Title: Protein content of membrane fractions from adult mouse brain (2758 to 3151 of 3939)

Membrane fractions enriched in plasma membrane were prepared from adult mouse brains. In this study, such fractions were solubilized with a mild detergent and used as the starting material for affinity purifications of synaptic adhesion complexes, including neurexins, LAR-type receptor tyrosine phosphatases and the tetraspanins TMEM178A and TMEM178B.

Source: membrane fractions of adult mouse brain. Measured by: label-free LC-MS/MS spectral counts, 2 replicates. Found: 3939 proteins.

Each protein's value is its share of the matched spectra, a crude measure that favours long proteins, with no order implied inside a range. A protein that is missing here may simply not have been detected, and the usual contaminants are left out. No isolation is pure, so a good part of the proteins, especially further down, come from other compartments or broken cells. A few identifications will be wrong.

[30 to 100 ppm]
{"gene": "Abhd11", "description": "sn-1-specific diacylglycerol lipase ABHD11"}
{"gene": "ABHD17B", "description": "Alpha/beta hydrolase domain-containing protein 17B"}
{"gene": "Abl2", "description": "Tyrosine-protein kinase ABL2"}
{"gene": "Acads", "description": "Short-chain specific acyl-CoA dehydrogenase, mitochondrial"}
{"gene": "Acp2", "description": "Lysosomal acid phosphatase"}
{"gene": "Adgra1", "description": "Adhesion G protein-coupled receptor A1"}
{"gene": "Ado", "description": "2-aminoethanethiol dioxygenase"}
{"gene": "Akr1b8", "description": "Aldose reductase-related protein 2"}
{"gene": "Aldh1l2", "description": "Mitochondrial 10-formyltetrahydrofolate dehydrogenase"}
{"gene": "Alg10b", "description": "Dol-P-Glc:Glc(2)Man(9)GlcNAc(2)-PP-Dol alpha-1,2-glucosyltransferase"}
{"gene": "Alg9", "description": "Alpha-1,2-mannosyltransferase ALG9"}
{"gene": "Als2", "description": "Alsin"}
{"gene": "Amacr", "description": "Alpha-methylacyl-CoA racemase"}
{"gene": "Amt", "description": "Aminomethyltransferase, mitochondrial"}
{"gene": "Ano3", "description": "Anoctamin-3"}
{"gene": "Anxa11", "description": "Annexin A11"}
{"gene": "Apeh", "description": "Acylamino-acid-releasing enzyme"}
{"gene": "Apoa1", "description": "Apolipoprotein A-I"}
{"gene": "Arfip2", "description": "Arfaptin-2"}
{"gene": "Arhgap33", "description": "Rho GTPase-activating protein 33"}
{"gene": "Arl15", "description": "ADP-ribosylation factor-like protein 15"}
{"gene": "Arl6ip5", "description": "PRA1 family protein 3"}
{"gene": "Arpc1b", "description": "Actin-related protein 2/3 complex subunit 1B"}
{"gene": "Arpc5", "description": "Actin-related protein 2/3 complex subunit 5"}
{"gene": "Arsa", "description": "Arylsulfatase A"}
{"gene": "ASIC2", "description": "Acid-sensing ion channel 2"}
{"gene": "Asphd2", "description": "Aspartate beta-hydroxylase domain-containing protein 2"}
{"gene": "Atp13a2", "description": "Polyamine-transporting ATPase 13A2"}
{"gene": "Atp2a1", "description": "Sarcoplasmic/endoplasmic reticulum calcium ATPase 1"}
{"gene": "Atp5if1", "description": "ATPase inhibitor, mitochondrial"}
{"gene": "Atp5mk", "description": "ATP synthase F(0) complex subunit k, mitochondrial"}
{"gene": "Atp6v1g1", "description": "V-type proton ATPase subunit G 1"}
{"gene": "Atxn10", "description": "Ataxin-10"}
{"gene": "B3galt6", "description": "Beta-1,3-galactosyltransferase 6"}
{"gene": "Bace1", "description": "Beta-secretase 1"}
{"gene": "Bcat2", "description": "Branched-chain-amino-acid aminotransferase, mitochondrial"}
{"gene": "Blvra", "description": "Biliverdin reductase A"}
{"gene": "Bmerb1", "description": "bMERB domain-containing protein 1"}
{"gene": "Bmpr1a", "description": "Bone morphogenetic protein receptor type-1A"}
{"gene": "Brinp3", "description": "BMP/retinoic acid-inducible neural-specific protein 3"}
{"gene": "C2cd4c", "description": "C2 calcium-dependent domain-containing protein 4C"}
{"gene": "Cars1", "description": "Cysteine--tRNA ligase, cytoplasmic"}
{"gene": "Ccsap", "description": "Centriole, cilia and spindle-associated protein"}
{"gene": "Cd9", "description": "CD9 antigen"}
{"gene": "Cd99l2", "description": "CD99 antigen-like protein 2"}
{"gene": "Cdh4", "description": "Cadherin-4"}
{"gene": "Cep76", "description": "Centrosomal protein of 76 kDa"}
{"gene": "CERS6", "description": "Ceramide synthase 6"}
{"gene": "Chmp6", "description": "Charged multivesicular body protein 6"}
{"gene": "Clcc1", "description": "Chloride channel CLIC-like protein 1"}
{"gene": "Cldnd1", "description": "Claudin domain-containing protein 1"}
{"gene": "Clec2l", "description": "C-type lectin domain family 2 member L"}
{"gene": "Clic6", "description": "Chloride intracellular channel protein 6"}
{"gene": "Cmas", "description": "N-acylneuraminate cytidylyltransferase"}
{"gene": "CNPY3", "description": "Protein canopy homolog 3"}
{"gene": "Coa7", "description": "Cytochrome c oxidase assembly factor 7"}
{"gene": "Colgalt1", "description": "Procollagen galactosyltransferase 1"}
{"gene": "Copb1", "description": "Coatomer subunit beta"}
{"gene": "Copg1", "description": "Coatomer subunit gamma-1"}
{"gene": "Cops8", "description": "COP9 signalosome complex subunit 8"}
{"gene": "Coq9", "description": "Ubiquinone biosynthesis protein COQ9, mitochondrial"}
{"gene": "Cotl1", "description": "Coactosin-like protein"}
{"gene": "Cox20", "description": "Cytochrome c oxidase assembly protein COX20, mitochondrial"}
{"gene": "Cox6a1", "description": "Cytochrome c oxidase subunit 6A1, mitochondrial"}
{"gene": "Cox7c", "description": "Cytochrome c oxidase subunit 7C, mitochondrial"}
{"gene": "Cpne4", "description": "Copine-4"}
{"gene": "CPOX", "description": "Oxygen-dependent coproporphyrinogen-III oxidase, mitochondrial"}
{"gene": "Cryzl1", "description": "Quinone oxidoreductase-like protein 1"}
{"gene": "Csnk1g1", "description": "Casein kinase I isoform gamma-1"}
{"gene": "Cul4b", "description": "Cullin-4B"}
{"gene": "Cyp20a1", "description": "Cytochrome P450 20A1"}
{"gene": "Cyp4x1", "description": "Cytochrome P450 4X1"}
{"gene": "Cyria", "description": "CYFIP-related Rac1 interactor A"}
{"gene": "Dbi", "description": "Acyl-CoA-binding protein"}
{"gene": "Dcun1d3", "description": "DCN1-like protein 3"}
{"gene": "Ddah2", "description": "Putative hydrolase DDAH2"}
{"gene": "Ddhd1", "description": "Phospholipase DDHD1"}
{"gene": "Ddrgk1", "description": "DDRGK domain-containing protein 1"}
{"gene": "Ddt", "description": "D-dopachrome decarboxylase"}
{"gene": "Dgat1", "description": "Diacylglycerol O-acyltransferase 1"}
{"gene": "Dgkg", "description": "Diacylglycerol kinase gamma"}
{"gene": "Dhcr24", "description": "Delta(24)-sterol reductase"}
{"gene": "Dmxl1", "description": "DmX-like protein 1"}
{"gene": "Dnajb14", "description": "DnaJ homolog subfamily B member 14"}
{"gene": "Dnajb2", "description": "DnaJ homolog subfamily B member 2"}
{"gene": "Dnajb4", "description": "DnaJ homolog subfamily B member 4"}
{"gene": "Dnajc19", "description": "Mitochondrial import inner membrane translocase subunit TIM14"}
{"gene": "Dpy19l3", "description": "Protein C-mannosyl-transferase DPY19L3"}
{"gene": "Drd1", "description": "D(1A) dopamine receptor"}
{"gene": "Eepd1", "description": "Endonuclease/exonuclease/phosphatase family domain-containing protein 1"}
{"gene": "EFNB2", "description": "Ephrin-B2"}
{"gene": "Ehhadh", "description": "Peroxisomal bifunctional enzyme"}
{"gene": "EIF3D", "description": "Eukaryotic translation initiation factor 3 subunit D"}
{"gene": "EIF3E", "description": "Eukaryotic translation initiation factor 3 subunit E"}
{"gene": "Eif4a2", "description": "Eukaryotic initiation factor 4A-II"}
{"gene": "Eif5", "description": "Eukaryotic translation initiation factor 5"}
{"gene": "EIPR1", "description": "EARP and GARP complex-interacting protein 1"}
{"gene": "ELAVL2", "description": "ELAV-like protein 2"}
{"gene": "Elmod2", "description": "ELMO domain-containing protein 2"}
{"gene": "Elob", "description": "Elongin-B"}
{"gene": "Elp3", "description": "Elongator complex protein 3"}
{"gene": "Eml5", "description": "Echinoderm microtubule-associated protein-like 5"}
{"gene": "Enpp5", "description": "Ectonucleotide pyrophosphatase/phosphodiesterase family member 5"}
{"gene": "Entpd1", "description": "Ectonucleoside triphosphate diphosphohydrolase 1"}
{"gene": "Epb41l1", "description": "Band 4.1-like protein 1"}
{"gene": "Epha7", "description": "Ephrin type-A receptor 7"}
{"gene": "Ergic3", "description": "Endoplasmic reticulum-Golgi intermediate compartment protein 3"}
{"gene": "ERI3", "description": "ERI1 exoribonuclease 3"}
{"gene": "Erlin1", "description": "Erlin-1"}
{"gene": "Fabp5", "description": "Fatty acid-binding protein 5"}
{"gene": "Fahd1", "description": "Oxaloacetate tautomerase FAHD1, mitochondrial"}
{"gene": "Fam136a", "description": "Protein FAM136A"}
{"gene": "Fam162a", "description": "Protein FAM162A"}
{"gene": "Fam20b", "description": "Glycosaminoglycan xylosylkinase"}
{"gene": "Fam210a", "description": "Protein FAM210A"}
{"gene": "Fam3c", "description": "Protein FAM3C"}
{"gene": "Fastkd2", "description": "FAST kinase domain-containing protein 2, mitochondrial"}
{"gene": "Fbxo6", "description": "F-box only protein 6"}
{"gene": "Fbxw11", "description": "F-box/WD repeat-containing protein 11"}
{"gene": "Flrt2", "description": "Leucine-rich repeat transmembrane protein FLRT2"}
{"gene": "Fmo1", "description": "Flavin-containing monooxygenase 1"}
{"gene": "Frmd8", "description": "FERM domain-containing protein 8"}
{"gene": "Ftl1", "description": "Ferritin light chain 1"}
{"gene": "FUS", "description": "RNA-binding protein FUS"}
{"gene": "FXYD1", "description": "Phospholemman"}
{"gene": "Fzd2", "description": "Frizzled-2"}
{"gene": "Gal3st3", "description": "Galactose-3-O-sulfotransferase 3"}
{"gene": "Gatb", "description": "Glutamyl-tRNA(Gln) amidotransferase subunit B, mitochondrial"}
{"gene": "Gatd1", "description": "Glutamine amidotransferase-like class 1 domain-containing protein 1"}
{"gene": "GCAT", "description": "2-amino-3-ketobutyrate coenzyme A ligase, mitochondrial"}
{"gene": "Gdpd5", "description": "Glycerophosphodiester phosphodiesterase domain-containing protein 5"}
{"gene": "Get1", "description": "Guided entry of tail-anchored proteins factor 1"}
{"gene": "GET3", "description": "ATPase GET3"}
{"gene": "GFRA1", "description": "GDNF family receptor alpha-1"}
{"gene": "Gipc1", "description": "PDZ domain-containing protein GIPC1"}
{"gene": "Gldc", "description": "Glycine dehydrogenase (decarboxylating), mitochondrial"}
{"gene": "Glra1", "description": "Glycine receptor subunit alpha-1"}
{"gene": "Glrx5", "description": "Glutaredoxin-related protein 5, mitochondrial"}
{"gene": "GNG5", "description": "Guanine nucleotide-binding protein G(I)/G(S)/G(O) subunit gamma-5"}
{"gene": "Gnptab", "description": "N-acetylglucosamine-1-phosphotransferase subunits alpha/beta"}
{"gene": "Golim4", "description": "Golgi integral membrane protein 4"}
{"gene": "Gpam", "description": "Glycerol-3-phosphate acyltransferase 1, mitochondrial"}
{"gene": "Gpr107", "description": "Protein GPR107"}
{"gene": "Gprasp1", "description": "G-protein coupled receptor-associated sorting protein 1"}
{"gene": "Gramd4", "description": "GRAM domain-containing protein 4"}
{"gene": "Gsr", "description": "Glutathione reductase, mitochondrial"}
{"gene": "GTF2I", "description": "General transcription factor II-I"}
{"gene": "Gtpbp1", "description": "GTP-binding protein 1"}
{"gene": "GYS1", "description": "Glycogen [starch] synthase, muscle"}
{"gene": "H1-0", "description": "Histone H1.0"}
{"gene": "HACD2", "description": "Very-long-chain (3R)-3-hydroxyacyl-CoA dehydratase 2"}
{"gene": "Hapln2", "description": "Hyaluronan and proteoglycan link protein 2"}
{"gene": "Hdhd3", "description": "Haloacid dehalogenase-like hydrolase domain-containing protein 3"}
{"gene": "Higd1a", "description": "HIG1 domain family member 1A, mitochondrial"}
{"gene": "Hint2", "description": "Adenosine 5'-monophosphoramidase HINT2"}
{"gene": "Hint3", "description": "Adenosine 5'-monophosphoramidase HINT3"}
{"gene": "Hnrnpul2", "description": "Heterogeneous nuclear ribonucleoprotein U-like protein 2"}
{"gene": "Homer2", "description": "Homer protein homolog 2"}
{"gene": "Hpcal1", "description": "Hippocalcin-like protein 1"}
{"gene": "Hrh1", "description": "Histamine H1 receptor"}
{"gene": "Hsd11b1", "description": "11-beta-hydroxysteroid dehydrogenase 1"}
{"gene": "Hsd17b7", "description": "3-keto-steroid reductase/17-beta-hydroxysteroid dehydrogenase 7"}
{"gene": "Ide", "description": "Insulin-degrading enzyme"}
{"gene": "Igsf11", "description": "Immunoglobulin superfamily member 11"}
{"gene": "Impact", "description": "Protein IMPACT"}
{"gene": "ISCA2", "description": "Iron-sulfur cluster assembly 2 homolog, mitochondrial"}
{"gene": "Isyna1", "description": "Inositol-3-phosphate synthase 1"}
{"gene": "Jagn1", "description": "Protein jagunal homolog 1"}
{"gene": "Jam2", "description": "Junctional adhesion molecule B"}
{"gene": "Jph1", "description": "Junctophilin-1"}
{"gene": "Kcnb2", "description": "Potassium voltage-gated channel subfamily B member 2"}
{"gene": "Kcnh2", "description": "Voltage-gated inwardly rectifying potassium channel KCNH2"}
{"gene": "Kcnk1", "description": "Potassium channel subfamily K member 1"}
{"gene": "Kgd4", "description": "Alpha-ketoglutarate dehydrogenase component 4"}
{"gene": "Khdrbs1", "description": "KH domain-containing, RNA-binding, signal transduction-associated protein 1"}
{"gene": "Kirrel3", "description": "Kin of IRRE-like protein 3"}
{"gene": "Kpna6", "description": "Importin subunit alpha-7"}
{"gene": "Lamp5", "description": "Lysosome-associated membrane glycoprotein 5"}
{"gene": "Ldah", "description": "Lipid droplet-associated hydrolase"}
{"gene": "Lin7b", "description": "Protein lin-7 homolog B"}
{"gene": "Lingo3", "description": "Leucine-rich repeat and immunoglobulin-like domain-containing nogo receptor-interacting protein 3"}
{"gene": "Lmf2", "description": "Lipase maturation factor 2"}
{"gene": "Lonp2", "description": "Lon protease homolog 2, peroxisomal"}
{"gene": "Lpcat3", "description": "Lysophospholipid acyltransferase 5"}
{"gene": "Lrfn2", "description": "Leucine-rich repeat and fibronectin type-III domain-containing protein 2"}
{"gene": "Lrfn3", "description": "Leucine-rich repeat and fibronectin type-III domain-containing protein 3"}
{"gene": "Luzp1", "description": "Leucine zipper protein 1"}
{"gene": "LYPLA2", "description": "Acyl-protein thioesterase 2"}
{"gene": "Mal2", "description": "Protein MAL2"}
{"gene": "Maneal", "description": "Glycoprotein endo-alpha-1,2-mannosidase-like protein"}
{"gene": "Mast3", "description": "Microtubule-associated serine/threonine-protein kinase 3"}
{"gene": "MAT2A", "description": "S-adenosylmethionine synthase isoform type-2"}
{"gene": "Mavs", "description": "Mitochondrial antiviral-signaling protein"}
{"gene": "Mib1", "description": "E3 ubiquitin-protein ligase MIB1"}
{"gene": "Micall1", "description": "MICAL-like protein 1"}
{"gene": "Micos10", "description": "MICOS complex subunit Mic10"}
{"gene": "Mios", "description": "GATOR2 complex protein MIOS"}
{"gene": "Mix23", "description": "Protein MIX23"}
{"gene": "Mmab", "description": "Corrinoid adenosyltransferase MMAB"}
{"gene": "Mospd2", "description": "Motile sperm domain-containing protein 2"}
{"gene": "Mpdu1", "description": "Mannose-P-dolichol utilization defect 1 protein"}
{"gene": "Mrgprf", "description": "Mas-related G-protein coupled receptor member F"}
{"gene": "Mrpl1", "description": "Large ribosomal subunit protein uL1m"}
{"gene": "Mrpl13", "description": "Large ribosomal subunit protein uL13m"}
{"gene": "Mrpl21", "description": "Large ribosomal subunit protein bL21m"}
{"gene": "Mrpl28", "description": "Large ribosomal subunit protein bL28m"}
{"gene": "Mrpl40", "description": "Large ribosomal subunit protein mL40"}
{"gene": "MRPS22", "description": "Small ribosomal subunit protein mS22"}
{"gene": "Mrps23", "description": "Small ribosomal subunit protein mS23"}
{"gene": "Mrps28", "description": "Small ribosomal subunit protein bS1m"}
{"gene": "Mtatp6", "description": "ATP synthase F(0) complex subunit a"}
{"gene": "Mtatp8", "description": "ATP synthase F(0) complex subunit 8"}
{"gene": "Mtm1", "description": "Myotubularin"}
{"gene": "Mtpn", "description": "Myotrophin"}
{"gene": "Mvb12b", "description": "Multivesicular body subunit 12B"}
{"gene": "Nae1", "description": "NEDD8-activating enzyme E1 regulatory subunit"}
{"gene": "Naga", "description": "Alpha-N-acetylgalactosaminidase"}
{"gene": "Ndufa3", "description": "NADH dehydrogenase [ubiquinone] 1 alpha subcomplex subunit 3"}
{"gene": "Ndufv3", "description": "NADH dehydrogenase [ubiquinone] flavoprotein 3, mitochondrial"}
{"gene": "Nemf", "description": "Ribosome quality control complex subunit NEMF"}
{"gene": "Nenf", "description": "Neudesin"}
{"gene": "NF2", "description": "Merlin"}
{"gene": "Nfu1", "description": "NFU1 iron-sulfur cluster scaffold homolog, mitochondrial"}
{"gene": "Nme3", "description": "Nucleoside diphosphate kinase 3"}
{"gene": "Nol3", "description": "Nucleolar protein 3"}
{"gene": "Nploc4", "description": "Nuclear protein localization protein 4 homolog"}
{"gene": "NRAS", "description": "GTPase NRas"}
{"gene": "Nsg2", "description": "Neuronal vesicle trafficking-associated protein 2"}
{"gene": "Nucb2", "description": "Nucleobindin-2"}
{"gene": "Osbpl1a", "description": "Oxysterol-binding protein-related protein 1"}
{"gene": "P4htm", "description": "Transmembrane prolyl 4-hydroxylase"}
{"gene": "Palm3", "description": "Paralemmin-3"}
{"gene": "Pam16", "description": "Mitochondrial import inner membrane translocase subunit TIM16"}
{"gene": "Pcbp1", "description": "Poly(rC)-binding protein 1"}
{"gene": "Pcyt2", "description": "Ethanolamine-phosphate cytidylyltransferase"}
{"gene": "Pdcd10", "description": "Programmed cell death protein 10"}
{"gene": "Pdcd5", "description": "Programmed cell death protein 5"}
{"gene": "Pdgfrb", "description": "Platelet-derived growth factor receptor beta"}
{"gene": "Pex16", "description": "Peroxisomal membrane protein PEX16"}
{"gene": "Pex3", "description": "Peroxisomal biogenesis factor 3"}
{"gene": "Pfas", "description": "Phosphoribosylformylglycinamidine synthase"}
{"gene": "Pgm3", "description": "Phosphoacetylglucosamine mutase"}
{"gene": "Pgp", "description": "Glycerol-3-phosphate phosphatase"}
{"gene": "Pik3c3", "description": "Phosphatidylinositol 3-kinase catalytic subunit type 3"}
{"gene": "PIP4P2", "description": "Type 2 phosphatidylinositol 4,5-bisphosphate 4-phosphatase"}
{"gene": "Pisd", "description": "Phosphatidylserine decarboxylase proenzyme, mitochondrial"}
{"gene": "Plcd1", "description": "1-phosphatidylinositol 4,5-bisphosphate phosphodiesterase delta-1"}
{"gene": "Plekhb1", "description": "Pleckstrin homology domain-containing family B member 1"}
{"gene": "Plpp6", "description": "Polyisoprenoid diphosphate/phosphate phosphohydrolase PLPP6"}
{"gene": "Plxdc2", "description": "Plexin domain-containing protein 2"}
{"gene": "Podxl2", "description": "Podocalyxin-like protein 2"}
{"gene": "Poldip2", "description": "Polymerase delta-interacting protein 2"}
{"gene": "Ppa1", "description": "Inorganic pyrophosphatase"}
{"gene": "Ppm1f", "description": "Protein phosphatase 1F"}
{"gene": "Ppox", "description": "Protoporphyrinogen oxidase"}
{"gene": "Ppp1r16a", "description": "Protein phosphatase 1 regulatory subunit 16A"}
{"gene": "Ppp2r2c", "description": "Serine/threonine-protein phosphatase 2A 55 kDa regulatory subunit B gamma isoform"}
{"gene": "PPP6R3", "description": "Serine/threonine-protein phosphatase 6 regulatory subunit 3"}
{"gene": "Praf2", "description": "PRA1 family protein 2"}
{"gene": "Prmt1", "description": "Protein arginine N-methyltransferase 1"}
{"gene": "Prmt5", "description": "Protein arginine N-methyltransferase 5"}
{"gene": "Prune1", "description": "Exopolyphosphatase PRUNE1"}
{"gene": "Prxl2b", "description": "Prostamide/prostaglandin F synthase"}
{"gene": "PSMA7", "description": "Proteasome subunit alpha type-7"}
{"gene": "PSMD14", "description": "26S proteasome non-ATPase regulatory subunit 14"}
{"gene": "Psmd4", "description": "26S proteasome non-ATPase regulatory subunit 4"}
{"gene": "Psmd9", "description": "26S proteasome non-ATPase regulatory subunit 9"}
{"gene": "Pspc1", "description": "Paraspeckle component 1"}
{"gene": "Ptp4a2", "description": "Protein tyrosine phosphatase type IVA 2"}
{"gene": "PTPN1", "description": "Tyrosine-protein phosphatase non-receptor type 1"}
{"gene": "Purg", "description": "Purine-rich element-binding protein gamma"}
{"gene": "Rab2b", "description": "Ras-related protein Rab-2B"}
{"gene": "Ranbp1", "description": "Ran-specific GTPase-activating protein"}
{"gene": "Rbm14", "description": "RNA-binding protein 14"}
{"gene": "Rbm3", "description": "RNA-binding protein 3"}
{"gene": "Rbsn", "description": "Rabenosyn-5"}
{"gene": "Reep1", "description": "Receptor expression-enhancing protein 1"}
{"gene": "Rer1", "description": "Protein RER1"}
{"gene": "Retreg2", "description": "Reticulophagy regulator 2"}
{"gene": "Rexo2", "description": "Oligoribonuclease, mitochondrial"}
{"gene": "Rgs20", "description": "Regulator of G-protein signaling 20"}
{"gene": "Rida", "description": "2-iminobutanoate/2-iminopropanoate deaminase"}
{"gene": "Rint1", "description": "RAD50-interacting protein 1"}
{"gene": "Rmdn1", "description": "Regulator of microtubule dynamics protein 1"}
{"gene": "Rpl21", "description": "Large ribosomal subunit protein eL21"}
{"gene": "RPL27", "description": "Large ribosomal subunit protein eL27"}
{"gene": "RPL31", "description": "Large ribosomal subunit protein eL31"}
{"gene": "RPL32", "description": "Large ribosomal subunit protein eL32"}
{"gene": "RPL37A", "description": "Large ribosomal subunit protein eL43"}
{"gene": "Rplp1", "description": "Large ribosomal subunit protein P1"}
{"gene": "Rps14", "description": "Small ribosomal subunit protein uS11"}
{"gene": "RPS15", "description": "Small ribosomal subunit protein uS19"}
{"gene": "RPS20", "description": "Small ribosomal subunit protein uS10"}
{"gene": "RPS23", "description": "Small ribosomal subunit protein uS12"}
{"gene": "RPS26/RPS26P11", "description": "Small ribosomal subunit protein eS26"}
{"gene": "Rragd/Rragc", "description": "Ras-related GTP-binding protein D"}
{"gene": "Rtn4r", "description": "Reticulon-4 receptor"}
{"gene": "Scamp2", "description": "Secretory carrier-associated membrane protein 2"}
{"gene": "Scn4b", "description": "Sodium channel regulatory subunit beta-4"}
{"gene": "Sdc4", "description": "Syndecan-4"}
{"gene": "Sdcbp", "description": "Syntenin-1"}
{"gene": "SDHD", "description": "Succinate dehydrogenase [ubiquinone] cytochrome b small subunit, mitochondrial"}
{"gene": "Sec14l2", "description": "SEC14-like protein 2"}
{"gene": "Selenoi", "description": "Ethanolaminephosphotransferase 1"}
{"gene": "Sema4b", "description": "Semaphorin-4B"}
{"gene": "Serpina1b", "description": "Alpha-1-antitrypsin 1-2"}
{"gene": "Serpine2", "description": "Glia-derived nexin"}
{"gene": "Serpini1", "description": "Neuroserpin"}
{"gene": "Setd7", "description": "Histone-lysine N-methyltransferase SETD7"}
{"gene": "Sgpp1", "description": "Sphingosine-1-phosphate phosphatase 1"}
{"gene": "Sgta", "description": "Small glutamine-rich tetratricopeptide repeat-containing protein alpha"}
{"gene": "Sh3pxd2a", "description": "SH3 and PX domain-containing protein 2A"}
{"gene": "Shisa9", "description": "Protein shisa-9"}
{"gene": "Shoc2", "description": "Leucine-rich repeat protein SHOC-2"}
{"gene": "Sigmar1", "description": "Sigma non-opioid intracellular receptor 1"}
{"gene": "Sirt5", "description": "NAD-dependent protein deacylase sirtuin-5, mitochondrial"}
{"gene": "Slc24a4", "description": "Sodium/potassium/calcium exchanger 4"}
{"gene": "Slc25a14", "description": "Brain mitochondrial carrier protein 1"}
{"gene": "Slc25a19", "description": "Mitochondrial thiamine pyrophosphate carrier"}
{"gene": "Slc25a24", "description": "Mitochondrial adenyl nucleotide antiporter SLC25A24"}
{"gene": "Slc25a29", "description": "Mitochondrial basic amino acids transporter"}
{"gene": "Slc25a36", "description": "Solute carrier family 25 member 36"}
{"gene": "Slc25a44", "description": "Solute carrier family 25 member 44"}
{"gene": "Slc29a1", "description": "Equilibrative nucleoside transporter 1"}
{"gene": "Slc29a2", "description": "Equilibrative nucleoside transporter 2"}
{"gene": "Slc35e1", "description": "Solute carrier family 35 member E1"}
{"gene": "Slc35f1", "description": "Solute carrier family 35 member F1"}
{"gene": "Slc7a3", "description": "Cationic amino acid transporter 3"}
{"gene": "Slirp", "description": "SRA stem-loop-interacting RNA-binding protein, mitochondrial"}
{"gene": "Slit1", "description": "Slit homolog 1 protein"}
{"gene": "Smap2", "description": "Stromal membrane-associated protein 2"}
{"gene": "Smpd2", "description": "Sphingomyelin phosphodiesterase 2"}
{"gene": "Snx17", "description": "Sorting nexin-17"}
{"gene": "Snx18", "description": "Sorting nexin-18"}
{"gene": "Snx19", "description": "Sorting nexin-19"}
{"gene": "Spns1", "description": "Protein spinster homolog 1"}
{"gene": "Spon1", "description": "Spondin-1"}
{"gene": "Spred2", "description": "Sprouty-related, EVH1 domain-containing protein 2"}
{"gene": "Sqor", "description": "Sulfide:quinone oxidoreductase, mitochondrial"}
{"gene": "Srp54", "description": "Signal recognition particle subunit SRP54"}
{"gene": "Ssbp1", "description": "Single-stranded DNA-binding protein, mitochondrial"}
{"gene": "Ssr4", "description": "Translocon-associated protein subunit delta"}
{"gene": "ST8SIA3", "description": "Alpha-N-acetylneuraminate alpha-2,8-sialyltransferase ST8SIA3"}
{"gene": "Stam", "description": "Signal transducing adapter molecule 1"}
{"gene": "Stk32c", "description": "Serine/threonine-protein kinase 32C"}
{"gene": "Stmn3", "description": "Stathmin-3"}
{"gene": "Sult4a1", "description": "Sulfotransferase 4A1"}
{"gene": "Surf1", "description": "Surfeit locus protein 1"}
{"gene": "Sybu", "description": "Syntabulin"}
{"gene": "TARDBP", "description": "TAR DNA-binding protein 43"}
{"gene": "Tcp11l1", "description": "T-complex protein 11-like protein 1"}
{"gene": "TIMM10", "description": "Mitochondrial import inner membrane translocase subunit Tim10"}
{"gene": "Timm13", "description": "Mitochondrial import inner membrane translocase subunit Tim13"}
{"gene": "Timm22", "description": "Mitochondrial import inner membrane translocase subunit Tim22"}
{"gene": "Timm23", "description": "Mitochondrial import inner membrane translocase subunit Tim23"}
{"gene": "Timmdc1", "description": "Complex I assembly factor TIMMDC1, mitochondrial"}
{"gene": "Tm9sf1", "description": "Transmembrane 9 superfamily member 1"}
{"gene": "Tmem109", "description": "Voltage-gated monoatomic cation channel TMEM109"}
{"gene": "Tmem151a", "description": "Transmembrane protein 151A"}
{"gene": "Tmem259", "description": "Membralin"}
{"gene": "Tmem63a", "description": "Mechanosensitive cation channel TMEM63A"}
{"gene": "Tmem9", "description": "Proton-transporting V-type ATPase complex assembly regulator TMEM9"}
{"gene": "Tmx1", "description": "Thioredoxin-related transmembrane protein 1"}
{"gene": "Tnpo1", "description": "Transportin-1"}
{"gene": "Tnpo2", "description": "Transportin-2"}
{"gene": "Tnpo3", "description": "Transportin-3"}
{"gene": "Tollip", "description": "Toll-interacting protein"}
{"gene": "Trappc3", "description": "Trafficking protein particle complex subunit 3"}
{"gene": "Ttc19", "description": "Tetratricopeptide repeat protein 19, mitochondrial"}
{"gene": "Ttc3", "description": "E3 ubiquitin-protein ligase TTC3"}
{"gene": "Tubb2b", "description": "Tubulin beta-2B chain"}
{"gene": "TUBG1/TUBG2", "description": "Tubulin gamma-1 chain"}
{"gene": "Txndc15", "description": "Thioredoxin domain-containing protein 15"}
{"gene": "UBE2I", "description": "SUMO-conjugating enzyme UBC9"}
{"gene": "Uqcc2", "description": "Ubiquinol-cytochrome-c reductase complex assembly factor 2"}
{"gene": "Usp20", "description": "Ubiquitin carboxyl-terminal hydrolase 20"}
{"gene": "Usp33", "description": "Ubiquitin carboxyl-terminal hydrolase 33"}
{"gene": "Usp46", "description": "Ubiquitin carboxyl-terminal hydrolase 46"}
{"gene": "Usp8", "description": "Ubiquitin carboxyl-terminal hydrolase 8"}
{"gene": "Vamp3", "description": "Vesicle-associated membrane protein 3"}
{"gene": "VBP1", "description": "Prefoldin subunit 3"}
{"gene": "Vipas39", "description": "Spermatogenesis-defective protein 39 homolog"}
{"gene": "Vkorc1l1", "description": "Vitamin K epoxide reductase complex subunit 1-like protein 1"}
{"gene": "Vma22", "description": "Vacuolar ATPase assembly protein VMA22"}
{"gene": "Vps8", "description": "Vacuolar protein sorting-associated protein 8 homolog"}
{"gene": "Washc2", "description": "WASH complex subunit 2"}
{"gene": "Wdr26", "description": "WD repeat-containing protein 26"}
{"gene": "Wwox", "description": "WW domain-containing oxidoreductase"}
{"gene": "Xkr7", "description": "XK-related protein 7"}
{"gene": "Yars2", "description": "Tyrosine--tRNA ligase, mitochondrial"}
{"gene": "Ythdf2", "description": "YTH domain-containing family protein 2"}
{"gene": "YTHDF3", "description": "YTH domain-containing family protein 3"}
{"gene": "Zc3h15", "description": "Zinc finger CCCH domain-containing protein 15"}
{"gene": "Zzef1", "description": "Zinc finger ZZ-type and EF-hand domain-containing protein 1"}